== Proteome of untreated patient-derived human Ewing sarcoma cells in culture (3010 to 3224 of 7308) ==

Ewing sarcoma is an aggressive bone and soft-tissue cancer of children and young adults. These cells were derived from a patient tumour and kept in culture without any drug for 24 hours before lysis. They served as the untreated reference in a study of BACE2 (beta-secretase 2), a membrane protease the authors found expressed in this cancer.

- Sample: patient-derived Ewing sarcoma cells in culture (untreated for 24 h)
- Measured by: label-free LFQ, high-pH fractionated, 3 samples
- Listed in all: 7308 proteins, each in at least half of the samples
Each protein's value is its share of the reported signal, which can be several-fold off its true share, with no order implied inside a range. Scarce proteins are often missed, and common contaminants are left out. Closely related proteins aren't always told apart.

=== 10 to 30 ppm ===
AAGAB (Alpha- and gamma-adaptin-binding protein p34); AAK1 (AP2-associated protein kinase 1); AAR2 (Protein AAR2 homolog); AARS2 (Alanine--tRNA ligase, mitochondrial); ABI1 (Abl interactor 1); ACAA1 (3-ketoacyl-CoA thiolase, peroxisomal); AGFG1 (Arf-GAP domain and FG repeat-containing protein 1); AKAP8L (A-kinase anchor protein 8-like); AKT2 (RAC-beta serine/threonine-protein kinase).
ANK3 (Ankyrin-3); APC (Adenomatous polyposis coli protein); ARAP1 (Arf-GAP with Rho-GAP domain, ANK repeat and PH domain-containing protein 1); ARHGEF12 (Rho guanine nucleotide exchange factor 12); ARMC1 (Armadillo repeat-containing protein 1); ATG4B (Cysteine protease ATG4B); ATG5 (Autophagy protein 5); ATP13A1 (Endoplasmic reticulum transmembrane helix translocase); ATP6V1D (V-type proton ATPase subunit D).
ATRX (Transcriptional regulator ATRX); BABAM1 (BRISC and BRCA1-A complex member 1); BAZ1A (Bromodomain adjacent to zinc finger domain protein 1A); BCKDHA (2-oxoisovalerate dehydrogenase subunit alpha, mitochondrial); BRCC3 (Lys-63-specific deubiquitinase BRCC36); BUD31 (Protein BUD31 homolog); C4A/C4B (Complement C4-A); CAMK2G (Calcium/calmodulin-dependent protein kinase type II subunit gamma); CAPG (Macrophage-capping protein).
CASP6 (Caspase-6); CCDC25 (Coiled-coil domain-containing protein 25); CCDC88C (Protein Daple); CCDC9 (Coiled-coil domain-containing protein 9); CCND1 (G1/S-specific cyclin-D1); CCZ1/CCZ1B (Vacuolar fusion protein CCZ1 homolog); CD2BP2 (CD2 antigen cytoplasmic tail-binding protein 2); CD47 (Leukocyte surface antigen CD47); CDH2 (Cadherin-2).
CDK5 (Cyclin-dependent kinase 5); CDS2 (Phosphatidate cytidylyltransferase 2); CENPE (Centromere-associated protein E); CEP44 (Centrosomal protein of 44 kDa); CETN2 (Centrin-2); CFAP20 (Cilia- and flagella-associated protein 20); CFAP36 (Cilia- and flagella-associated protein 36); CHAF1A (Chromatin assembly factor 1 subunit A); CIAO1 (Probable cytosolic iron-sulfur protein assembly protein CIAO1).
CLASP2 (CLIP-associating protein 2); CLNS1A (Methylosome subunit pICln); CNN2 (Calponin-2); COG5 (Conserved oligomeric Golgi complex subunit 5); COG7 (Conserved oligomeric Golgi complex subunit 7); CPNE2 (Copine-2); CRNKL1 (Crooked neck-like protein 1); CRYL1 (Lambda-crystallin homolog); CTPS2 (CTP synthase 2).
CWF19L1 (CWF19-like protein 1); CXCR4 (C-X-C chemokine receptor type 4); DAGLB (Diacylglycerol lipase-beta); DAXX (Death domain-associated protein 6); DBT (Lipoamide acyltransferase component of branched-chain alpha-keto acid dehydrogenase complex, mitochondrial); DCAF7 (DDB1- and CUL4-associated factor 7); DCTPP1 (dCTP pyrophosphatase 1); DCUN1D5 (DCN1-like protein 5); DDB2 (DNA damage-binding protein 2).
DGLUCY (D-glutamate cyclase, mitochondrial); DIS3 (Exosome complex exonuclease RRP44); DNAJB4 (DnaJ homolog subfamily B member 4); DNAJC10 (DnaJ homolog subfamily C member 10); DPF2 (Zinc finger protein ubi-d4); DUS3L (tRNA-dihydrouridine(47) synthase [NAD(P)(+)]-like); EDIL3 (EGF-like repeat and discoidin I-like domain-containing protein 3); EEFSEC (Selenocysteine-specific elongation factor); EIPR1 (EARP and GARP complex-interacting protein 1).
EML2 (Echinoderm microtubule-associated protein-like 2); EPHA5 (Ephrin type-A receptor 5); ESYT2 (Extended synaptotagmin-2); EXOC2 (Exocyst complex component 2); EXOC3 (Exocyst complex component 3); FHOD1 (FH1/FH2 domain-containing protein 1); GET4 (Golgi to ER traffic protein 4 homolog); GGA3 (ADP-ribosylation factor-binding protein GGA3); GLE1 (mRNA export factor GLE1).
GLMN (Glomulin); GNAI1 (Guanine nucleotide-binding protein G(i) subunit alpha-1); GNPAT (Dihydroxyacetone phosphate acyltransferase); GOLGA5 (Golgin subfamily A member 5); GPSM1 (G-protein-signaling modulator 1); GRK2 (Beta-adrenergic receptor kinase 1); HARS2 (Histidine--tRNA ligase, mitochondrial); HDAC6 (Protein deacetylase HDAC6); HGH1 (Protein HGH1 homolog).
HIP1R (Huntingtin-interacting protein 1-related protein); HM13 (Signal peptide peptidase); IFIT3 (Interferon-induced protein with tetratricopeptide repeats 3); KCTD12 (BTB/POZ domain-containing protein KCTD12); KIF11 (Kinesin-like protein KIF11); LAMTOR2 (Ragulator complex protein LAMTOR2); LARP4B (La-related protein 4B); LARS2 (Leucine--tRNA ligase, mitochondrial); LIFR (Leukemia inhibitory factor receptor).
MALSU1 (Mitochondrial assembly of ribosomal large subunit protein 1); MAP7D3 (MAP7 domain-containing protein 3); MED12 (Mediator of RNA polymerase II transcription subunit 12); MERTK (Tyrosine-protein kinase Mer); MLST8 (Target of rapamycin complex subunit LST8); MRPL41 (Large ribosomal subunit protein mL41); MRPS35 (Small ribosomal subunit protein mS35); MSH3 (DNA mismatch repair protein Msh3); MT-ATP6 (ATP synthase F(0) complex subunit a).
MTRES1 (Mitochondrial transcription rescue factor 1); NADK2 (NAD kinase 2, mitochondrial); NCOA4 (Nuclear receptor coactivator 4); NCOR1 (Nuclear receptor corepressor 1); NDUFA4 (Cytochrome c oxidase subunit NDUFA4); NDUFAB1 (Acyl carrier protein, mitochondrial); NDUFS4 (NADH dehydrogenase [ubiquinone] iron-sulfur protein 4, mitochondrial); NDUFS7 (NADH dehydrogenase [ubiquinone] iron-sulfur protein 7, mitochondrial); NELFE (Negative elongation factor E).
NF2 (Merlin); NHP2 (H/ACA ribonucleoprotein complex subunit 2); NIFK (MKI67 FHA domain-interacting nucleolar phosphoprotein); NLE1 (Notchless protein homolog 1); NOL10 (Nucleolar protein 10); NOP10 (H/ACA ribonucleoprotein complex subunit 3); NUP88 (Nuclear pore complex protein Nup88); NUSAP1 (Nucleolar and spindle-associated protein 1); OLFM3 (Noelin-3).
OPCML (Opioid-binding protein/cell adhesion molecule); OPTN (Optineurin); OSBPL1A (Oxysterol-binding protein-related protein 1); PACSIN3 (Protein kinase C and casein kinase substrate in neurons protein 3); PBDC1 (Protein PBDC1); PCDH17 (Protocadherin-17); PCYOX1L (Prenylcysteine oxidase 1-like); PDHX (Pyruvate dehydrogenase protein X component, mitochondrial); PDLIM4 (PDZ and LIM domain protein 4).
PDXP (Chronophin); PFKFB2 (6-phosphofructo-2-kinase/fructose-2,6-bisphosphatase 2); PGGT1B (Geranylgeranyl transferase type-1 subunit beta); PGM2L1 (Glucose 1,6-bisphosphate synthase); PGP (Glycerol-3-phosphate phosphatase); PIK3C3 (Phosphatidylinositol 3-kinase catalytic subunit type 3); PMM2 (Phosphomannomutase 2); POGLUT1 (Protein O-glucosyltransferase 1); POLA1 (DNA polymerase alpha catalytic subunit).
POLDIP2 (Polymerase delta-interacting protein 2); POLE (DNA polymerase epsilon catalytic subunit A); POLR1D (DNA-directed RNA polymerases I and III subunit RPAC2); POLR2J/POLR2J3/POLR2J2 (DNA-directed RNA polymerase II subunit RPB11-a); PPIL3 (Peptidyl-prolyl cis-trans isomerase-like 3); PRIM2 (DNA primase large subunit); PRKAA2 (5'-AMP-activated protein kinase catalytic subunit alpha-2); PTK2 (Focal adhesion kinase 1); PTPN2 (Tyrosine-protein phosphatase non-receptor type 2).
RAB12 (Ras-related protein Rab-12); RAB13 (Ras-related protein Rab-13); RANBP9 (Ran-binding protein 9); RAP2B (Ras-related protein Rap-2b); RBM6 (RNA-binding protein 6); RBX1 (E3 ubiquitin-protein ligase RBX1); RELN (Reelin); RHOT1 (Mitochondrial Rho GTPase 1); RIOK2 (Serine/threonine-protein kinase RIO2).
RMDN3 (Regulator of microtubule dynamics protein 3); SGTB (Small glutamine-rich tetratricopeptide repeat-containing protein beta); SIL1 (Nucleotide exchange factor SIL1); SLC19A1 (Reduced folate transporter); SLC30A7 (Zinc transporter 7); SLC35A4 (SLC35A4 upstream open reading frame protein); SMAP2 (Stromal membrane-associated protein 2); SMNDC1 (Survival of motor neuron-related-splicing factor 30); SNAP29 (Synaptosomal-associated protein 29).
SNX8 (Sorting nexin-8); SORT1 (Sortilin); SPART (Spartin); SPATS2 (Spermatogenesis-associated serine-rich protein 2); SPCS1 (Signal peptidase complex subunit 1); SREBF2 (Sterol regulatory element-binding protein 2); SRP19 (Signal recognition particle 19 kDa protein); SSU72 (RNA polymerase II subunit A C-terminal domain phosphatase SSU72); STAMBPL1 (AMSH-like protease).
STAT2 (Signal transducer and activator of transcription 2); STT3B (Dolichyl-diphosphooligosaccharide--protein glycosyltransferase subunit STT3B); SUZ12 (Polycomb protein SUZ12); SYNE3 (Nesprin-3); TACC1 (Transforming acidic coiled-coil-containing protein 1); TAOK2 (Serine/threonine-protein kinase TAO2); TAP1 (Antigen peptide transporter 1); TFB1M (Dimethyladenosine transferase 1, mitochondrial); TGM2 (Protein-glutamine gamma-glutamyltransferase 2).
TMED4 (Transmembrane emp24 domain-containing protein 4); TMEM43 (Transmembrane protein 43); TMEM63B (Mechanosensitive cation channel TMEM63B); TRA2A (Transformer-2 protein homolog alpha); TRAFD1 (TRAF-type zinc finger domain-containing protein 1); TRIM5 (Tripartite motif-containing protein 5); TRIOBP (TRIO and F-actin-binding protein); TRMT5 (tRNA (guanine(37)-N(1))-methyltransferase); TSC2 (Tuberin).
TUBGCP5 (Gamma-tubulin complex component 5); UBFD1 (Ubiquitin domain-containing protein UBFD1); UBR1 (E3 ubiquitin-protein ligase UBR1); UXS1 (UDP-glucuronic acid decarboxylase 1); VPS13A (Intermembrane lipid transfer protein VPS13A); VPS53 (Vacuolar protein sorting-associated protein 53 homolog); WDFY3 (WD repeat and FYVE domain-containing protein 3); WDR18 (WD repeat-containing protein 18); WDR6 (tRNA (34-2'-O)-methyltransferase regulator WDR6).
WWOX (WW domain-containing oxidoreductase); YTHDF3 (YTH domain-containing family protein 3); ZC3H11A (Zinc finger CCCH domain-containing protein 11A); ZC3H13 (Zinc finger CCCH domain-containing protein 13); ZFYVE16 (Zinc finger FYVE domain-containing protein 16); ZFYVE9 (Zinc finger FYVE domain-containing protein 9); ZNG1A (Zinc-regulated GTPase metalloprotein activator 1A); ZRANB2 (Zinc finger Ran-binding domain-containing protein 2).